# PNMA2, Paraneoplastic antigen Ma2, Homo sapiens

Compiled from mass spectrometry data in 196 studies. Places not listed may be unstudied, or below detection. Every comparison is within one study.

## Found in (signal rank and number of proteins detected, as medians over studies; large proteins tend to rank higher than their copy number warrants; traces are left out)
  SU-DIPGXIII cells [no. 350 of 2600 (1 study)]
  valve interstitial cells [no. 1000 of 7600 (1 study)]
  aortic smooth muscle cells [no. 1100 of 5300 (1 study)]
  RPE1 cells [no. 1200 of 3800 (4 studies, 710 to 1300)]
  hTERT RPE-1 cells [no. 1600 of 7100 (3 studies, 780 to 1800)]
  H226 cells [no. 1200 of 3100 (1 study)]
  HEK293 Flp-In cells [no. 2200 of 8400 (1 study)]
  GSC456 glioblastoma stem cells [no. 2000 of 7000 (1 study)]
  BT12 cells [no. 1200 of 2400 (1 study)]
  hepatocyte spheroids [no. 1500 of 3700 (1 study)]
  glioma stem cells [no. 2400 of 8500 (2 studies, 2200 to 2600)]
  A549 cells (Homo sapiens with Influenza A virus) [no. 2600 of 8800 (2 studies, 1500 to 3800)]
  SK-N-BE(2) cells [no. 2200 of 5600 (1 study)]
  Mast97 cells [no. 2800 of 8700 (1 study)]
  pancreatic stellate cells [no. 2000 of 4200 (1 study)]
  SK-N-BE(2) cells (Homo sapiens with Human alphaherpesvirus 3) [no. 2400 of 5600 (1 study)]
  cardiac fibroblasts [no. 2100 of 3900 (1 study)]
  LM2 cells [no. 2800 of 7100 (1 study)]
  mesenchymal stem cells [no. 1800 of 2700 (1 study)]
  CHME3 cells [no. 2100 of 3800 (1 study)]
  synovial fibroblasts [no. 2700 of 6000 (1 study)]
  right atrium [no. 2500 of 5300 (1 study)]
  neural stem cells [no. 3300 of 8400 (2 studies, 1500 to 5000)]
  T-ALL cells [no. 3100 of 7500 (1 study)]
  A-498 cells [no. 3100 of 7400 (1 study)]
  AsPC-1 cells [no. 2300 of 4000 (1 study)]
  Ewing sarcoma xenograft tumors (Homo sapiens with Mus musculus) [no. 2700 of 5600 (1 study)]
  neuroblastoma cells [no. 2300 of 3800 (1 study)]
  DU145 cells [no. 2900 of 6200 (2 studies, 2500 to 3400)]
  Panc-1 cells [no. 3300 of 7800 (3 studies, 3000 to 5800)]
  BEAS-2B cells [no. 2700 of 5100 (2 studies, 1100 to 4300)]
  A549-ACE2 cells [no. 3000 of 6300 (1 study)]
  coronary artery smooth muscle cells [no. 2200 of 3400 (1 study)]
  gastric cancer cell lines [no. 3300 of 7500 (1 study)]
  left atrium [no. 2800 of 5300 (1 study)]
  iPSC-derived midbrain dopaminergic neurons [no. 3200 of 6800 (2 studies, 2700 to 3700)]
  HEK293T cells [no. 3300 of 7100 (7 studies, 2700 to 5900)]
  T-REx-293 cells [no. 3400 of 7100 (2 studies, 2000 to 4700)]
  LX-2 cells [no. 3500 of 7300 (2 studies, 3000 to 3900)]
  MRC-5 cells [no. 3200 of 5900 (1 study)]
  MAST109 cells [no. 3900 of 8700 (1 study)]
  Jurkat cells [no. 3600 of 7100 (6 studies, 2700 to 6200)]
  ARPE-19 cells [no. 3800 of 8300 (1 study)]
  glioblastoma cells [no. 3600 of 7200 (3 studies, 2000 to 4300)]
  Flp-In 293 cells [no. 3800 of 7700 (1 study)]
  ovarian tumor [no. 3500 of 6400 (1 study)]
  A549 cells [no. 3700 of 7200 (13 studies, middle half 3000 to 4200)]
  DAOY cells [no. 3400 of 5900 (2 studies, 1900 to 4800)]
  bone marrow mesenchymal stromal cells [no. 3100 of 4800 (2 studies, 2500 to 3700)]
  iPSC-derived neural cells [no. 4100 of 8300 (1 study)]
  KGN cells [no. 3000 of 4200 (2 studies, 2400 to 3500)]
  tumor pericytes [no. 3400 of 5600 (1 study)]
  iPSC-derived cardiomyocytes [no. 4800 of 11000 (1 study)]
  Flp-In T-REx 293 cells [no. 4200 of 8300 (1 study)]
  MRC-5 cells (Homo sapiens with Simian adenovirus Y25 with Severe acute respiratory syndrome coronavirus 2) [no. 3600 of 5900 (1 study)]
  HFFF-TERT fibroblasts (Homo sapiens with Human betaherpesvirus 5) [no. 4100 of 7800 (1 study)]
  A549-ACE2 cells (Homo sapiens with Severe acute respiratory syndrome coronavirus 2) [no. 3600 of 6000 (2 studies, 3300 to 3900)]
  HEK293 cells [no. 4000 of 7300 (19 studies, middle half 3000 to 4600)]
  HT-29 cells [no. 4600 of 9400 (2 studies, 4300 to 4900)]
  H441 cells [no. 4100 of 7600 (1 study)]
  prefrontal cortex [no. 4500 of 8500 (1 study)]
  HMC3 cells [no. 4400 of 8100 (2 studies, 4200 to 4600)]
  MDA-MB-231 cells [no. 4800 of 9300 (5 studies, 2900 to 6700)]
  A549 cells (Homo sapiens with Human adenovirus C serotype 5) [no. 3700 of 5600 (1 study)]
  HAP1 cells [no. 4200 of 7100 (9 studies, middle half 3400 to 4700)]
  iPSC-derived neurons [no. 4300 of 7400 (2 studies, 3800 to 4800)]
  A549-ACE2 cells (Homo sapiens with Severe acute respiratory syndrome-related coronavirus) [no. 3800 of 5700 (1 study)]
  KCNR cells [no. 4700 of 8700 (1 study)]
  iPSC-derived astrocytes [no. 4200 of 6800 (2 studies, 4100 to 4200)]
  luminal progenitor cells [no. 3900 of 5800 (1 study)]
  JeKo-1 cells [no. 3800 of 5500 (1 study)]
  MIA PaCa-2 cells [no. 4400 of 7300 (2 studies, 3000 to 5900)]
  SH-SY5Y cells [no. 4700 of 8100 (8 studies, middle half 4000 to 5100)]
  A673 cells [no. 4200 of 6300 (1 study)]
  SW1990 cells [no. 4400 of 7000 (1 study)]
  KBM-7 cells [no. 4600 of 7500 (1 study)]
  MOLT-4 cells [no. 4200 of 6100 (1 study)]
  renal proximal tubular epithelial cells (Homo sapiens with BK polyomavirus) [no. 4700 of 7500 (1 study)]
  PSN1 cells [no. 5200 of 8900 (1 study)]
  renal proximal tubular epithelial cells [no. 4800 of 7500 (1 study)]
  pancreatic tumor [no. 4800 of 7600 (1 study)]
  LNCaP cells [no. 4400 of 6300 (1 study)]
  HT-1080 cells [no. 5200 of 8900 (1 study)]
  cerebral organoids [no. 4900 of 7800 (1 study)]
  aortic endothelial cells [no. 5200 of 8600 (1 study)]
  pancreatic islets [no. 4800 of 6900 (1 study)]
  KYSE-270 cells [no. 5200 of 8300 (1 study)]
  iPSC-derived astrocytes (Homo sapiens with JC polyomavirus) [no. 5100 of 7600 (1 study)]
  cardiac endothelial cells [no. 5400 of 8400 (1 study)]
  induced pluripotent stem cells [no. 5300 of 7800 (2 studies, 5200 to 5300)]
  lung endothelial cells [no. 5600 of 8500 (1 study)]
  kidney endothelial cells [no. 5800 of 8500 (1 study)]
  brain endothelial cells [no. 5800 of 8500 (1 study)]
  lung [no. 6100 of 8800 (1 study)]
  kidney tubular epithelial cells [no. 6400 of 9200 (1 study)]
  1321N1 cells [no. 7200 of 11000 (1 study)]

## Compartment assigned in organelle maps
  cytosol (UniProt gives nucleus and nucleolus) [Flp-In 293 cells, A549 cells]

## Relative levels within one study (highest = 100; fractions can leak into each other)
  bone cancer cell lines 100, pleura cancer cell lines 57, large intestine cancer cell lines 46, central nervous system cancer cell lines 46, down to haematopoietic and lymphoid cancer cell lines 22
  MDA-MB-231 cells 100, HCC1599 cells 22, BT-549 cells 21, HCC1937 cells 16, down to HCC2157 cells 12
  neural progenitor cells 100, cortical neurons 21, induced pluripotent stem cells 1
  RPMI-8402 cells 100, Jurkat cells 72, P12-ICHIKAWA cells 70, CCRF-CEM cells 67, down to COG-LL-394h cells 6
  RPE1 cells 100, U2OS cells 10, HEK293T cells 8, HCT116 cells 4
  Jurkat cells 100, LPS141 cells 29

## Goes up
  cultured human cells (FamC set) | Torin vs DMSO | 1.4x (n=4)
  human HCC827 lung adenocarcinoma cells | gefitinib-resistant HCC827/GR vs parental HCC827 | 3.9x (n=3)
  crude chromatin fraction of human HEK293 cells | heat shock vs control | 3.5x (n=3)
  crude chromatin fraction of human HEK293 cells | heat shock followed by recovery vs control | 3.2x (n=3)
  human HEK293 Flp-In T-REx cells with tetracycline-induced KRAS-APEX2 fusion | KRAS G12D vs wild-type KRAS expression | 1.8x (n=3)
  human HEK293 cells | COX6B1 knockout vs wild type | 1.6x (n=3)
  human HFFF-TERT fibroblasts | MG132 (from 2 h after infection) vs no MG132, in vaccinia virus infection at 12 h | 1.4x (n=3)
  H9 human embryonic stem cells differentiating into induced neurons by NGN2 induction | day 1 vs day 0 of neuronal differentiation | 9.9x (n=2)
  H9 human embryonic stem cells differentiating into induced neurons by NGN2 induction | day 2 vs day 0 of neuronal differentiation | 11x (n=2)
  H9 human embryonic stem cells differentiating into induced neurons by NGN2 induction | day 4 vs day 0 of neuronal differentiation | 3.1x (n=2)
  H9 human embryonic stem cells differentiating into induced neurons by NGN2 induction | day 6 vs day 0 of neuronal differentiation | 2.5x (n=2); this study has 3 more such comparisons
  small extracellular vesicles from the supernatant of human iPSC-derived astrocytes | JC polyomavirus infection (day 14) vs mock infection | 2x (n=4)
  small extracellular vesicles from the supernatant of human iPSC-derived astrocytes | JC polyomavirus infection (day 21) vs mock infection | 2.4x (n=4)
  human KOLF2.1J iPSCs differentiated into neurons in culture | day 3 of neuronal differentiation vs undifferentiated iPSCs | quantified only in day 3 (n=5)
  human Ff-I01 iPSCs differentiated into hepatocyte-like cells in 2D culture | day 9 of differentiation vs day 0 iPSCs | 4.3x (n=3)
  human Ff-I01 iPSCs differentiated into hepatocyte-like cells in 2D culture | day 11 of differentiation vs day 0 iPSCs | 4.7x (n=3)
  human Ff-I01 iPSCs differentiated into hepatocyte-like cells in 2D culture | day 13 of differentiation vs day 0 iPSCs | 11x (n=3)
  human Ff-I01 iPSCs differentiated into hepatocyte-like cells in 2D culture | day 17 of differentiation vs day 0 iPSCs | 51x (n=2)
  human Ff-I01 iPSCs differentiated into hepatocyte-like cells in 2D culture | day 21 of differentiation vs day 0 iPSCs | 44x (n=3)
  human KGN granulosa tumor cells | PUM2 siRNA vs non-targeting siRNA | 1.9x (n=3)
  human MCF-7 breast cancer cells FACS-sorted from 3D spheroids | co-culture with neural progenitor cells vs spheroids alone | 3.3x (n=4)
  human MDA-MB-231 breast cancer cells | palbociclib (7 days) vs DMSO, in serum-containing medium | 3x (n=2)
  human MDA-MB-231 breast cancer cells | palbociclib (7 days) vs DMSO, serum-free medium for the last 24 h | 2.3x (n=3)
  neural progenitor cells differentiated from human induced pluripotent stem cells vs human induced pluripotent stem cells | neural progenitor cells vs pluripotent stem cells | 110x (n=6)
  hSYN1::dTomato-positive cells FACS-sorted from telencephalic organoids grown from human H9 dual reporter stem cells | day 120 vs day 40 in hSYN1::dTomato+ neurons | 1.6x (n=3)
  human RPE1 cells arrested in G1 with palbociclib | palbociclib alone (enlarged) vs palbociclib plus Torin1 for 6 days | 1.8x (n=3)
  human RPE1 cells arrested in G1 with palbociclib | enlarged cells vs contact-inhibited cells, both in palbociclib for 6 days | 2.3x (n=3)
  human SK-N-BE2 neuroblastoma cells expressing Cas9 | MPP8 knockout vs non-targeting control | 2.3x (n=3)

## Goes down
  differentiated polarized monolayers of human ARPE-19 cells | LPS (24 h) vs untreated | 1.5x (n=3)
  human bone marrow-derived mesenchymal stromal cells expanded in culture | adipogenic differentiation (14 days) vs undifferentiated | 4.2x (n=5)
  human C3A hepatocellular carcinoma cells | 3D culture vs 2D culture | 1.6x (n=3)
  human Calu-3 lung adenocarcinoma cells | ancestral SARS-CoV-2 (3 days) vs not infected | 1.4x (n=3)
  human Calu-3 lung adenocarcinoma cells | alpha variant SARS-CoV-2 (3 days) vs not infected | 1.4x (n=3)
  human Calu-3 lung adenocarcinoma cells | ancestral SARS-CoV-2 (7 days) vs UV-inactivated ancestral virus | 1.4x (n=3)
  human Calu-3 lung adenocarcinoma cells | ancestral SARS-CoV-2 (7 days) vs not infected | 1.4x (n=3)
  human Calu-3 lung adenocarcinoma cells | alpha variant SARS-CoV-2 (7 days) vs not infected | 1.6x (n=3)
  brain microvessels isolated from post-mortem human cortex | development group (neonates and infants) vs children and adults | 5x (n=10)
  human CHLA-10 Ewing sarcoma cells with doxycycline-inducible EWSR1-FLI1 shRNA | doxycycline-induced EWSR1-FLI1 knockdown vs untreated | 3.1x (n=3)
  human CHLA-25 Ewing sarcoma cells with doxycycline-inducible EWSR1-ERG shRNA | doxycycline-induced EWSR1-ERG knockdown vs untreated | 1.6x (n=3)
  cortical neurons differentiated from human induced pluripotent stem cells vs neural progenitor cells differentiated from human induced pluripotent stem cells | neurons vs neural progenitor cells | 4x (n=6)
  cultured human cells (FamC set) | Torin plus ATR inhibitor vs Torin alone | 1.6x (n=4)
  cultured human cells (FamB set) | Torin plus ATR inhibitor vs Torin alone | 1.6x (n=4)
  cultured human cells | FBL knockdown vs scrambled control, 96 h | 1.7x (n=3)
  human Daoy medulloblastoma cells | LIN28B siRNA vs non-targeting control siRNA | 1.7x (n=3)
  human neural stem cells differentiated in culture for 14 days vs human neural stem cells in culture | 14 days of differentiation (PBS) vs undifferentiated | 5.1x (n=3)
  human EW-1 Ewing sarcoma cells with doxycycline-inducible EWSR1-FLI1 shRNA | doxycycline-induced EWSR1-FLI1 knockdown vs untreated | 2x (n=3)
  human EW-22 Ewing sarcoma cells with doxycycline-inducible EWSR1-FLI1 shRNA | doxycycline-induced EWSR1-FLI1 knockdown vs untreated | 4.9x (n=3)
  human EW-3 Ewing sarcoma cells with doxycycline-inducible EWSR1-ERG shRNA | doxycycline-induced EWSR1-ERG knockdown vs untreated | 2.2x (n=3)
  patient-derived GNS166 glioma stem cells cultured as adherent neural stem cell cultures | 5 µM FRB56 vs untreated | 1.6x (n=4)
  human Flp-In T-REx HEK293 cells inducibly expressing V5-FLAG-tagged GCase or empty vector | E326K GCase overexpression vs empty vector | 1.5x (n=2)
  human HEK293 cells | BI03058451 (1 µM, 24 h) vs DMSO | 1.8x (n=3)
  human HEK293 cells | cycloheximide (100 µg/ml, 24 h) vs DMSO | 1.8x (n=3)
  human HEK293 cells | CC-885 (1 µM, 24 h) vs DMSO | 1.7x (n=3)
  human HEK293 cells | MFN2-FLAG re-expression vs MFN2 knockout | 1.6x (n=5)
  human HEK293 wild-type cells | hypoxia (1% O2, 1 week) vs normoxia (21% O2) | 2.1x (n=3)
  human HMC3 microglial cells | narciclasine (24 h) vs DMSO | 5.3x (n=3)
  human HMC3 microglial cells | Torin2 (24 h) vs DMSO | 1.5x (n=3)
  human HMC3 microglia cells | PLD3 knockout vs wild type | 3.6x (n=3)
  human HT-1080 fibrosarcoma cells | elesclomol with CuCl2 vs vehicle (DMSO) | 1.6x (n=3)
  human HT-1080 fibrosarcoma cells | RSL3 vs vehicle (DMSO) | 1.6x (n=3)
  human Huh7 hepatoma cells | 10 mM FAC with copper vs 10 mM FAC alone | 1.7x (n=4)
  human iPSC-derived cells carrying doxycycline-inducible NGN2, cultured feeder-free | day 7 of neuronal induction vs undifferentiated iPSCs | 1.8x (n=3)
  human JeKo-1 mantle cell lymphoma cells with CRISPR activation | CTL019 CAR-T cells (3 days) vs no CAR-T cells, non-targeting control | 6.6x (n=3)
  human LUHMES cells differentiated towards neurons in culture | day 15 of differentiation vs day 0, wild type | 2.2x (n=3)
  early-stage non-small cell lung cancer tumours | squamous cell carcinoma vs adenocarcinoma | 1.8x (n=32)
  early-stage non-small cell lung cancer tumours | large cell neuroendocrine carcinoma vs adenocarcinoma | 1.5x (n=10)
  human MDA-MB-231 breast cancer cells | BMH-21 (18 h) vs untreated | 1.7x (n=5)
  human MHH-ES-1 Ewing sarcoma cells with doxycycline-inducible EWSR1-FLI1 shRNA | doxycycline-induced EWSR1-FLI1 knockdown vs untreated | 4.1x (n=3)
  human PANC-1 pancreatic cancer cells | RMC-7977 (168 h) vs DMSO | 3.1x (n=3)
  human POE Ewing sarcoma cells with doxycycline-inducible EWSR1-FLI1 shRNA | doxycycline-induced EWSR1-FLI1 knockdown vs untreated | 2x (n=3)
  human ReNcell neural stem cells differentiated into neurons | day 3 vs day 0 of neuronal induction, 2D culture | 3x (n=2)
  human ReNcell neural stem cells differentiated into neurons | day 8 vs day 0 of neuronal induction, 2D culture | 3x (n=2)
  human ReNcell neural stem cells differentiated into neurons | day 18 vs day 0 of neuronal induction, 2D culture | 3.7x (n=2)
  human ReNcell neural stem cells differentiated into neurons | day 3 vs day 0 of neuronal induction, 3D culture | 4.1x (n=2); this study has 2 more such comparisons
  human RH-1 Ewing sarcoma cells with doxycycline-inducible EWSR1-FLI1 shRNA | doxycycline-induced EWSR1-FLI1 knockdown vs untreated | 1.8x (n=3)
  in vitro differentiated human SGBS adipocytes | rosiglitazone vs DMSO (8 days) | 1.5x (n=3)
  human SH-SY5Y neuroblastoma cells | retinoic acid (7 days) vs vehicle | 1.9x (n=3)
  human SH-SY5Y neuroblastoma cells | differentiated vs undifferentiated, wild type | 1.6x (n=3)
  human SH-SY5Y neuroblastoma cells | heterozygous USP7 knockout vs wild type, undifferentiated | 2.3x (n=3)
  human SH-SY5Y neuroblastoma cells | retinoic acid in 10% FBS for 6 days vs undifferentiated | 2.1x (n=3)
  human SH-SY5Y neuroblastoma cells | retinoic acid then retinoic acid plus TPA in 10% FBS for 6 days vs undifferentiated | 2.1x (n=3)
  human SH-SY5Y neuroblastoma cells | retinoic acid in 3% FBS for 6 days vs undifferentiated | 1.9x (n=3)
  patient-derived SU-DIPGXIII diffuse midline glioma cells | FB23-2 (8 µM, 24 h) vs DMSO | 1.7x (n=3)
  human U251 glioblastoma cells under continuous temozolomide treatment | temozolomide for 21 days vs untreated | 1.8x (n=5)

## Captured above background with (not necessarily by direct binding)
  anti-V5 pull-downs from human HAP1 cells | GSE1-V5 pull-down vs untagged control pull-down, both etoposide-treated | 2.2x (n=3)
  anti-Strep pull-downs from human HEK293 Flp-In T-REx cells inducibly expressing SH-tagged bait | SH-SZT2 pull-down (starved) vs SH-GFP pull-down | quantified only in SZT2 starved (n=6)
  anti-GFP pull-downs from human HEK293 cells | GFP-NRBP1 pull-down vs wild-type cells (no GFP), untreated | 2.1x (n=5, technical repeats)
  anti-GFP pull-downs from human HEK293 cells | GFP-NRBP1 pull-down vs wild-type cells (no GFP), both treated with 0.5 M sorbitol for 30 min | 2x (n=5, technical repeats)
  pull-downs with recombinant AMP-Rlig1 from lysates of human HEK293 Rlig1-knockout cells vs pull-downs with beads alone from lysates of human HEK293 Rlig1-knockout cells | AMP-Rlig1 pull-down vs bead control, menadione-treated cells | 10x (n=3)
  pull-downs with recombinant K57A-Rlig1 from lysates of human HEK293 Rlig1-knockout cells vs pull-downs with beads alone from lysates of human HEK293 Rlig1-knockout cells | K57A-Rlig1 pull-down vs bead control, menadione-treated cells | 4x (n=3)
  anti-FLAG pull-downs from human HEK293T cells | FLAG-USP19 pull-down vs FLAG-MXRA8 pull-down | 2.2x (n=4)
  Strep-Tactin pull-downs from human HEK293T cells | AKAP2 pull-down vs empty vector pull-down | quantified only in AKAP2 bait (n=3)
  anti-HA pull-downs from human SK-N-BE2 neuroblastoma cells expressing HA-tagged proteins | HA-NPHP4 wild-type pull-down vs HA-GFP alone | quantified only in NPHP4 WT (n=4)

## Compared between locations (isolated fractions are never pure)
  Homo sapiens HEK293F cells | nuclear fraction vs cytoplasmic fraction | 1.5x lower (n=4)
  Homo sapiens | fibroblast-like synoviocytes vs mesenchymal stromal cells | 2.2x higher (n=5)

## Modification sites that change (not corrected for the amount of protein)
  S118 phosphorylation (Q9UL42): human retinal pigment epithelial cells | okadaic acid vs untreated | 2.6x higher (n=3)